# ASL (Argininosuccinate lyase), Macaca mulatta

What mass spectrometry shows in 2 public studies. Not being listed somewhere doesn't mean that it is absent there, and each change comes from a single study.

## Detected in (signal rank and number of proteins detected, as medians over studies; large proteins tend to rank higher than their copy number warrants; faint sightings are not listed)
seminal plasma [#630 of 1600 (1 study)]
thymus [#2200 of 6800 (1 study)]
femoral vein [#1600 of 3300 (1 study)]
pancreas [#2400 of 5300 (1 study)]
carotid artery [#2300 of 4500 (1 study)]
ovary [#2900 of 4400 (1 study)]